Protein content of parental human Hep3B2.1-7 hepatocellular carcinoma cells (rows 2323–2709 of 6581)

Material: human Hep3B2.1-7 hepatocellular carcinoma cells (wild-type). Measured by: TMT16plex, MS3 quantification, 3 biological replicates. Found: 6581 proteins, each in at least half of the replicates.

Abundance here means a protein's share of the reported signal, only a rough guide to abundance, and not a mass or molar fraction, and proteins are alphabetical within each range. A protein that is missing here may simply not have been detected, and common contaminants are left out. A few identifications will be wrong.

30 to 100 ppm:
- ACSF2 (Medium-chain acyl-CoA ligase ACSF2, mitochondrial)
- ACSL1 (Long-chain-fatty-acid--CoA ligase 1)
- ACY1 (Aminoacylase-1)
- ADAM17 (Disintegrin and metalloproteinase domain-containing protein 17)
- ADD3 (Gamma-adducin)
- ADGRE5 (Adhesion G protein-coupled receptor E5)
- AK1 (Adenylate kinase isoenzyme 1)
- ALDH5A1 (Succinate-semialdehyde dehydrogenase, mitochondrial)
- ALDOC (Fructose-bisphosphate aldolase C)
- ALG1 (Chitobiosyldiphosphodolichol beta-mannosyltransferase)
- ALKBH5 (RNA demethylase ALKBH5)
- ANK2 (Ankyrin-2)
- ANKRD17 (Ankyrin repeat domain-containing protein 17)
- ANKZF1 (tRNA endonuclease ANKZF1)
- ANO6 (Anoctamin-6)
- ANP32E (Acidic leucine-rich nuclear phosphoprotein 32 family member E)
- AP3M1 (AP-3 complex subunit mu-1)
- ARFGAP2 (ADP-ribosylation factor GTPase-activating protein 2)
- ARHGAP17 (Rho GTPase-activating protein 17)
- ARHGAP18 (Rho GTPase-activating protein 18)
- ARHGAP29 (Rho GTPase-activating protein 29)
- ARHGEF7 (Rho guanine nucleotide exchange factor 7)
- ARL2 (ADP-ribosylation factor-like protein 2)
- ARPC5 (Actin-related protein 2/3 complex subunit 5)
- ATG9A (Autophagy-related protein 9A)
- ATP2B4 (Plasma membrane calcium-transporting ATPase 4)
- ATP6V0A1 (V-type proton ATPase 116 kDa subunit a 1)
- ATP6V0D1 (V-type proton ATPase subunit d 1)
- BAX (Apoptosis regulator BAX)
- BAZ1A (Bromodomain adjacent to zinc finger domain protein 1A)
- BCKDHA (2-oxoisovalerate dehydrogenase subunit alpha, mitochondrial)
- BICC1 (Protein bicaudal C homolog 1)
- BIN1 (Myc box-dependent-interacting protein 1)
- BPNT2 (Golgi-resident adenosine 3',5'-bisphosphate 3'-phosphatase)
- BRD3 (Bromodomain-containing protein 3)
- BTAF1 (TATA-binding protein-associated factor 172)
- BUD31 (Protein BUD31 homolog)
- C17orf75 (Protein Njmu-R1)
- CAPNS1 (Calpain small subunit 1)
- CAPZA1 (F-actin-capping protein subunit alpha-1)
- CAPZA2 (F-actin-capping protein subunit alpha-2)
- CARM1 (Histone-arginine methyltransferase CARM1)
- CARMIL1 (F-actin-uncapping protein LRRC16A)
- CC2D1A (Coiled-coil and C2 domain-containing protein 1A)
- CCZ1 (Vacuolar fusion protein CCZ1 homolog)
- CD109 (CD109 antigen)
- CDC23 (Cell division cycle protein 23 homolog)
- CHAF1A (Chromatin assembly factor 1 subunit A)
- CHMP1A (Charged multivesicular body protein 1a)
- CHMP5 (Charged multivesicular body protein 5)
- CLIC4 (Chloride intracellular channel protein 4)
- CLIP2 (CAP-Gly domain-containing linker protein 2)
- CLPP (ATP-dependent Clp protease proteolytic subunit, mitochondrial)
- CLPTM1 (Putative lipid scramblase CLPTM1)
- CMAS (N-acylneuraminate cytidylyltransferase)
- CNN1 (Calponin-1)
- CNOT2 (CCR4-NOT transcription complex subunit 2)
- COA3 (Cytochrome c oxidase assembly factor 3 homolog, mitochondrial)
- COA7 (Cytochrome c oxidase assembly factor 7)
- COBLL1 (Cordon-bleu protein-like 1)
- COG7 (Conserved oligomeric Golgi complex subunit 7)
- COMMD9 (COMM domain-containing protein 9)
- COPS6 (COP9 signalosome complex subunit 6)
- COX6B1 (Cytochrome c oxidase subunit 6B1)
- CSNK2B (Casein kinase II subunit beta)
- CSTB (Cystatin-B)
- CYP20A1 (Cytochrome P450 20A1)
- DAG1 (Dystroglycan 1)
- DCTN3 (Dynactin subunit 3)
- DCTN5 (Dynactin subunit 5)
- DDX49 (Probable ATP-dependent RNA helicase DDX49)
- DDX51 (ATP-dependent RNA helicase DDX51)
- DDX52 (Probable ATP-dependent RNA helicase DDX52)
- DENR (Density-regulated protein)
- DHFR (Dihydrofolate reductase)
- DHX37 (Probable ATP-dependent RNA helicase DHX37)
- DLGAP5 (Disks large-associated protein 5)
- DMAP1 (DNA methyltransferase 1-associated protein 1)
- DNAJB6 (DnaJ homolog subfamily B member 6)
- DNAJC11 (DnaJ homolog subfamily C member 11)
- DNAJC19 (Mitochondrial import inner membrane translocase subunit TIM14)
- DNMT3A (DNA (cytosine-5)-methyltransferase 3A)
- DUS3L (tRNA-dihydrouridine(47) synthase [NAD(P)(+)]-like)
- DUSP3 (Dual specificity protein phosphatase 3)
- DYNC1I2 (Cytoplasmic dynein 1 intermediate chain 2)
- DYNC1LI2 (Cytoplasmic dynein 1 light intermediate chain 2)
- ECHDC3 (Enoyl-CoA hydratase domain-containing protein 3, mitochondrial)
- ECSIT (Evolutionarily conserved signaling intermediate in Toll pathway, mitochondrial)
- EDEM3 (ER degradation-enhancing alpha-mannosidase-like protein 3)
- EHMT2 (Histone-lysine N-methyltransferase EHMT2)
- EIF2B2 (Translation initiation factor eIF2B subunit beta)
- EIF2B3 (Translation initiation factor eIF2B subunit gamma)
- EIF4G3 (Eukaryotic translation initiation factor 4 gamma 3)
- ELOB (Elongin-B)
- EMC2 (ER membrane protein complex subunit 2)
- EMG1 (Ribosomal RNA small subunit methyltransferase NEP1)
- ERAL1 (GTPase Era, mitochondrial)
- ERCC3 (General transcription and DNA repair factor IIH helicase/translocase subunit XPB)
- ERCC6L (DNA excision repair protein ERCC-6-like)
- ERGIC3 (Endoplasmic reticulum-Golgi intermediate compartment protein 3)
- EXOC3 (Exocyst complex component 3)
- EXOC6 (Exocyst complex component 6)
- EXOSC2 (Exosome complex component RRP4)
- EXOSC3 (Exosome complex component RRP40)
- EXOSC4 (Exosome complex component RRP41)
- EXOSC6 (Exosome complex component MTR3)
- F11R (Junctional adhesion molecule A)
- FABP5 (Fatty acid-binding protein 5)
- FAHD2A (Oxaloacetate tautomerase FAHD2A, mitochondrial)
- FAM91A1 (Protein FAM91A1)
- FARS2 (Phenylalanine--tRNA ligase, mitochondrial)
- FLAD1 (FAD synthase)
- FLRT2 (Leucine-rich repeat transmembrane protein FLRT2)
- FOXK1 (Forkhead box protein K1)
- FUCA2 (Plasma alpha-L-fucosidase)
- FUNDC2 (FUN14 domain-containing protein 2)
- GATC (Glutamyl-tRNA(Gln) amidotransferase subunit C, mitochondrial)
- GCLC (Glutamate--cysteine ligase catalytic subunit)
- GDI1 (Rab GDP dissociation inhibitor alpha)
- GET4 (Golgi to ER traffic protein 4 homolog)
- GFUS (GDP-L-fucose synthase)
- GGA1 (ADP-ribosylation factor-binding protein GGA1)
- GLUL (Glutamine synthetase)
- GMPR2 (GMP reductase 2)
- GNAI1 (Guanine nucleotide-binding protein G(i) subunit alpha-1)
- GNE (Bifunctional UDP-N-acetylglucosamine 2-epimerase/N-acetylmannosamine kinase)
- GNL3L (Guanine nucleotide-binding protein-like 3-like protein)
- GNPDA1 (Glucosamine-6-phosphate deaminase 1)
- GOLGA5 (Golgin subfamily A member 5)
- GOSR2 (Golgi SNAP receptor complex member 2)
- GPAA1 (GPI-anchor transamidase component GPAA1)
- GPHN (Gephyrin)
- GPX7 (Glutathione peroxidase 7)
- GSTK1 (Glutathione S-transferase kappa 1)
- GTF2H4 (General transcription factor IIH subunit 4)
- GTF3C5 (General transcription factor 3C polypeptide 5)
- GTPBP1 (GTP-binding protein 1)
- HAT1 (Histone acetyltransferase type B catalytic subunit)
- HEATR5B (HEAT repeat-containing protein 5B)
- HELLS (Lymphoid-specific helicase)
- HM13 (Signal peptide peptidase)
- HMOX2 (Heme oxygenase 2)
- HSCB (Iron-sulfur cluster co-chaperone protein HscB)
- IDH3G (Isocitrate dehydrogenase [NAD] subunit gamma, mitochondrial)
- IFI30 (Gamma-interferon-inducible lysosomal thiol reductase)
- INCENP (Inner centromere protein)
- IPO11 (Importin-11)
- IREB2 (Iron-responsive element-binding protein 2)
- IRS1 (Insulin receptor substrate 1)
- ISG20L2 (Interferon-stimulated 20 kDa exonuclease-like 2)
- ITPA (Inosine triphosphate pyrophosphatase)
- ITSN1 (Intersectin-1)
- JAGN1 (Protein jagunal homolog 1)
- KAT7 (Histone acetyltransferase KAT7)
- L2HGDH (L-2-hydroxyglutarate dehydrogenase, mitochondrial)
- LARP4 (La-related protein 4)
- LARS2 (Leucine--tRNA ligase, mitochondrial)
- LGALS3 (Galectin-3)
- LLGL2 (LLGL scribble cell polarity complex component 2)
- LMAN2L (VIP36-like protein)
- LRCH3 (DISP complex protein LRCH3)
- LRRC1 (Leucine-rich repeat-containing protein 1)
- LSM12 (Protein LSM12)
- LSM4 (U6 snRNA-associated Sm-like protein LSm4)
- LSM6 (U6 snRNA-associated Sm-like protein LSm6)
- LSR (Lipolysis-stimulated lipoprotein receptor)
- LTN1 (E3 ubiquitin-protein ligase listerin)
- MACROD1 (ADP-ribose glycohydrolase MACROD1)
- MAN2A1 (Alpha-mannosidase 2)
- MAPK14 (Mitogen-activated protein kinase 14)
- MARS2 (Methionine--tRNA ligase, mitochondrial)
- ME1 (NADP-dependent malic enzyme)
- MED23 (Mediator of RNA polymerase II transcription subunit 23)
- METTL3 (N(6)-adenosine-methyltransferase catalytic subunit METTL3)
- MICAL2 ([F-actin]-monooxygenase MICAL2)
- MICAL3 ([F-actin]-monooxygenase MICAL3)
- MICU2 (Calcium uptake protein 2, mitochondrial)
- MPHOSPH6 (M-phase phosphoprotein 6)
- MPRIP (Myosin phosphatase Rho-interacting protein)
- MRM3 (rRNA methyltransferase 3, mitochondrial)
- MRPL1 (Large ribosomal subunit protein uL1m)
- MRPL19 (Large ribosomal subunit protein bL19m)
- MRPL2 (Large ribosomal subunit protein uL2m)
- MRPL38 (Large ribosomal subunit protein mL38)
- MRPL44 (Large ribosomal subunit protein mL44)
- MRPS23 (Small ribosomal subunit protein mS23)
- MRTFB (Myocardin-related transcription factor B)
- MTAP (S-methyl-5'-thioadenosine phosphorylase)
- MTARC1 (Mitochondrial amidoxime-reducing component 1)
- MTARC2 (Mitochondrial amidoxime reducing component 2)
- MTHFS (5-formyltetrahydrofolate cyclo-ligase)
- MTX1 (Metaxin-1)
- MTX3 (Metaxin-3)
- MYCBP (c-Myc-binding protein)
- MYEF2 (Myelin expression factor 2)
- MYO1E (Unconventional myosin-Ie)
- MYO9B (Unconventional myosin-IXb)
- NANS (N-acetylneuraminate-9-phosphate synthase)
- NCAPD3 (Condensin-2 complex subunit D3)
- NCOR2 (Nuclear receptor corepressor 2)
- NDC1 (Nucleoporin NDC1)
- NDUFA5 (NADH dehydrogenase [ubiquinone] 1 alpha subcomplex subunit 5)
- NDUFAF2 (NADH dehydrogenase [ubiquinone] 1 alpha subcomplex assembly factor 2)
- NDUFB3 (NADH dehydrogenase [ubiquinone] 1 beta subcomplex subunit 3)
- NELFCD (Negative elongation factor C/D)
- NEXN (Nexilin)
- NGDN (Neuroguidin)
- NIBAN1 (Protein Niban 1)
- NIBAN2 (Protein Niban 2)
- NIFK (MKI67 FHA domain-interacting nucleolar phosphoprotein)
- NIPSNAP3A (Protein NipSnap homolog 3A)
- NOA1 (Nitric oxide-associated protein 1)
- NOL8 (Nucleolar protein 8)
- NRP2 (Neuropilin-2)
- NSA2 (Ribosome biogenesis protein NSA2 homolog)
- NT5C2 (Cytosolic purine 5'-nucleotidase)
- NT5DC2 (5'-nucleotidase domain-containing protein 2)
- NUCKS1 (Nuclear ubiquitous casein and cyclin-dependent kinase substrate 1)
- OGA (Protein O-GlcNAcase)
- ORC2 (Origin recognition complex subunit 2)
- OSBPL11 (Oxysterol-binding protein-related protein 11)
- PALM (Paralemmin-1)
- PANK4 (4'-phosphopantetheine phosphatase)
- PARG (Poly(ADP-ribose) glycohydrolase)
- PARN (Poly(A)-specific ribonuclease PARN)
- PARP4 (Protein mono-ADP-ribosyltransferase PARP4)
- PARVA (Alpha-parvin)
- PBDC1 (Protein PBDC1)
- PCNT (Pericentrin)
- PDCD10 (Programmed cell death protein 10)
- PDZD11 (PDZ domain-containing protein 11)
- PEG10 (Retrotransposon-derived protein PEG10)
- PELO (Protein pelota homolog)
- PHYH (Phytanoyl-CoA dioxygenase, peroxisomal)
- PHYHIPL (Phytanoyl-CoA hydroxylase-interacting protein-like)
- PI4KA (Phosphatidylinositol 4-kinase alpha)
- PIGG (GPI ethanolamine phosphate transferase 2, catalytic subunit)
- PIK3R4 (Phosphoinositide 3-kinase regulatory subunit 4)
- PISD (Phosphatidylserine decarboxylase proenzyme, mitochondrial)
- PKN2 (Serine/threonine-protein kinase N2)
- PKP2 (Plakophilin-2)
- PLEKHA5 (Pleckstrin homology domain-containing family A member 5)
- PNKP (Bifunctional polynucleotide phosphatase/kinase)
- PNPO (Pyridoxine-5'-phosphate oxidase)
- POLD2 (DNA polymerase delta subunit 2)
- POLR1E (DNA-directed RNA polymerase I subunit RPA49)
- POLR2E (DNA-directed RNA polymerases I, II, and III subunit RPABC1)
- POLR2G (DNA-directed RNA polymerase II subunit RPB7)
- PPIL1 (Peptidyl-prolyl cis-trans isomerase-like 1)
- PPP1R2 (Protein phosphatase inhibitor 2)
- PPP3CA (Protein phosphatase 3 catalytic subunit alpha)
- PPP4R3A (Serine/threonine-protein phosphatase 4 regulatory subunit 3A)
- PRCP (Lysosomal Pro-X carboxypeptidase)
- PRPS2 (Ribose-phosphate pyrophosphokinase 2)
- PRXL2A (Peroxiredoxin-like 2A)
- PSMD9 (26S proteasome non-ATPase regulatory subunit 9)
- PSMF1 (Proteasome inhibitor PI31 subunit)
- PTCD3 (Small ribosomal subunit protein mS39)
- PTGES2 (Prostaglandin E synthase 2)
- PTK2 (Focal adhesion kinase 1)
- PTPRK (Receptor-type tyrosine-protein phosphatase kappa)
- PURA (Transcriptional activator protein Pur-alpha)
- RAB11FIP5 (Rab11 family-interacting protein 5)
- RAB2A (Ras-related protein Rab-2A)
- RAB32 (Ras-related protein Rab-32)
- RAB5C (Ras-related protein Rab-5C)
- RABL3 (Rab-like protein 3)
- RACGAP1 (Rac GTPase-activating protein 1)
- RBM15B (Putative RNA-binding protein 15B)
- RBM33 (RNA-binding protein 33)
- RBM42 (RNA-binding protein 42)
- RHOG (Rho-related GTP-binding protein RhoG)
- RIDA (2-iminobutanoate/2-iminopropanoate deaminase)
- RIOX1 (Ribosomal oxygenase 1)
- RIPK1 (Receptor-interacting serine/threonine-protein kinase 1)
- RPF2 (Ribosome production factor 2 homolog)
- RPL7L1 (Ribosomal protein uL30-like)
- RPRD1A (Regulation of nuclear pre-mRNA domain-containing protein 1A)
- RPS27 (Small ribosomal subunit protein eS27)
- RPS27L (Ribosomal protein eS27-like)
- RPS6KA3 (Ribosomal protein S6 kinase alpha-3)
- RPTOR (Regulatory-associated protein of mTOR)
- RRAGC (Ras-related GTP-binding protein C)
- RRP8 (Ribosomal RNA-processing protein 8)
- RSBN1L (Lysine-specific demethylase RSBN1L)
- RSF1 (Remodeling and spacing factor 1)
- RUFY1 (RUN and FYVE domain-containing protein 1)
- S100A6 (Protein S100-A6)
- SARDH (Sarcosine dehydrogenase, mitochondrial)
- SCAF1 (Splicing factor, arginine/serine-rich 19)
- SCAF4 (SR-related and CTD-associated factor 4)
- SCYL1 (N-terminal kinase-like protein)
- SDF2 (Stromal cell-derived factor 2)
- SDHC (Succinate dehydrogenase cytochrome b560 subunit, mitochondrial)
- SEC22B (Vesicle-trafficking protein SEC22b)
- SEC24A (Protein transport protein Sec24A)
- SEC61B (Protein transport protein Sec61 subunit beta)
- SEC62 (Translocation protein SEC62)
- SELENOF (Selenoprotein F)
- SETD7 (Histone-lysine N-methyltransferase SETD7)
- SIRT5 (NAD-dependent protein deacylase sirtuin-5, mitochondrial)
- SLC25A4 (ADP/ATP translocase 1)
- SLC7A5 (Large neutral amino acids transporter small subunit 1)
- SLX9 (Ribosome biogenesis protein SLX9 homolog)
- SMARCD2 (SWI/SNF-related matrix-associated actin-dependent regulator of chromatin subfamily D member 2)
- SMARCE1 (SWI/SNF-related matrix-associated actin-dependent regulator of chromatin subfamily E member 1)
- SNAP29 (Synaptosomal-associated protein 29)
- SNTB2 (Beta-2-syntrophin)
- SNX12 (Sorting nexin-12)
- SNX3 (Sorting nexin-3)
- SNX4 (Sorting nexin-4)
- SOWAHC (Ankyrin repeat domain-containing protein SOWAHC)
- SPCS3 (Signal peptidase complex subunit 3)
- SRM (Spermidine synthase)
- SRRM1 (Serine/arginine repetitive matrix protein 1)
- SRSF10 (Serine/arginine-rich splicing factor 10)
- SRSF4 (Serine/arginine-rich splicing factor 4)
- STAG1 (Cohesin subunit SA-1)
- STK4 (Serine/threonine-protein kinase 4)
- STOM (Stomatin)
- STRN3 (Striatin-3)
- STRN4 (Striatin-4)
- STUB1 (E3 ubiquitin-protein ligase CHIP)
- STX3 (Syntaxin-3)
- SUZ12 (Polycomb protein SUZ12)
- SVIL (Supervillin)
- SYAP1 (Synapse-associated protein 1)
- SYNE1 (Nesprin-1)
- SYNJ2BP (Synaptojanin-2-binding protein)
- SYNM (Synemin)
- TAOK1 (Serine/threonine-protein kinase TAO1)
- TBC1D24 (TBC1 domain family member 24)
- TBCB (Tubulin-folding cofactor B)
- TCAF1 (TRPM8 channel-associated factor 1)
- TCF20 (Transcription factor 20)
- TERF2IP (Telomeric repeat-binding factor 2-interacting protein 1)
- TESC (Calcineurin B homologous protein 3)
- TEX264 (Testis-expressed protein 264)
- THOC1 (THO complex subunit 1)
- THOC3 (THO complex subunit 3)
- THUMPD3 (tRNA (guanine(6)-N(2))-methyltransferase THUMP3)
- TIAL1 (Nucleolysin TIAR)
- TK1 (Thymidine kinase, cytosolic)
- TKFC (Triokinase/FMN cyclase)
- TMEM106B (Transmembrane protein 106B)
- TNC (Tenascin)
- TOM1 (Target of Myb1 membrane trafficking protein)
- TOMM34 (Mitochondrial import receptor subunit TOM34)
- TRAF2 (TNF receptor-associated factor 2)
- TRAM1 (Translocating chain-associated membrane protein 1)
- TRIM24 (Transcription intermediary factor 1-alpha)
- TRIP10 (Cdc42-interacting protein 4)
- TRIP13 (Pachytene checkpoint protein 2 homolog)
- TRIP4 (Activating signal cointegrator 1)
- TUT7 (Terminal uridylyltransferase 7)
- UBE2G1 (Ubiquitin-conjugating enzyme E2 G1)
- UBE2I (SUMO-conjugating enzyme UBC9)
- UBE2T (Ubiquitin-conjugating enzyme E2 T)
- UBE2Z (Ubiquitin-conjugating enzyme E2 Z)
- UCHL3 (Ubiquitin carboxyl-terminal hydrolase isozyme L3)
- UGGT2 (UDP-glucose:glycoprotein glucosyltransferase 2)
- UQCRQ (Cytochrome b-c1 complex subunit 8)
- URB1 (Nucleolar pre-ribosomal-associated protein 1)
- UTP15 (U3 small nucleolar RNA-associated protein 15 homolog)
- VAC14 (Protein VAC14 homolog)
- VAV2 (Guanine nucleotide exchange factor VAV2)
- VIRMA (Protein virilizer homolog)
- VPS11 (Vacuolar protein sorting-associated protein 11 homolog)
- VPS51 (Vacuolar protein sorting-associated protein 51 homolog)
- WDFY1 (WD repeat and FYVE domain-containing protein 1)
- WDR44 (WD repeat-containing protein 44)
- WDR5 (WD repeat-containing protein 5)
- WDR70 (WD repeat-containing protein 70)
- WRNIP1 (ATPase WRNIP1)
- XPC (DNA repair protein complementing XP-C cells)
- XPO4 (Exportin-4)
- XRN1 (5'-3' exoribonuclease 1)
- YY1 (Transcriptional repressor protein YY1)
- ZC3H7A (Zinc finger CCCH domain-containing protein 7A)
- ZC3HAV1L (Zinc finger CCCH-type antiviral protein 1-like)
- ZC3HC1 (Zinc finger C3HC-type protein 1)
- ZFYVE16 (Zinc finger FYVE domain-containing protein 16)
- ZNF346 (Zinc finger protein 346)
- ZNF48 (Zinc finger protein 48)
- ZNF598 (E3 ubiquitin-protein ligase ZNF598)
- ZNF622 (Cytoplasmic 60S subunit biogenesis factor ZNF622)
- ZNF787 (Zinc finger protein 787)